== Guanine nucleotide-binding protein subunit gamma (DNAJC25-GNG10), Homo sapiens [A0A024R161] ==

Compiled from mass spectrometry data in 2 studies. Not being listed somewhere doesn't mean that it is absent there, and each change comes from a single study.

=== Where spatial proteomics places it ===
  plasma membrane  HEK293 cells

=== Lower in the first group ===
  human HEK293T cells | chronic heat stress 39 °C for 1 day vs 37 °C, Hsp90α knockout | 1.9x (n=3)
  human HEK293T cells | chronic heat stress 39 °C for 4 days vs 37 °C, Hsp90α knockout | 1.8x (n=3)
  human HEK293T cells | chronic heat stress 39 °C for 1 day vs 37 °C, Hsp90β knockout | 1.7x (n=3)
  human HEK293T cells | chronic heat stress 39 °C for 4 days vs 37 °C, Hsp90β knockout | 2.2x (n=3)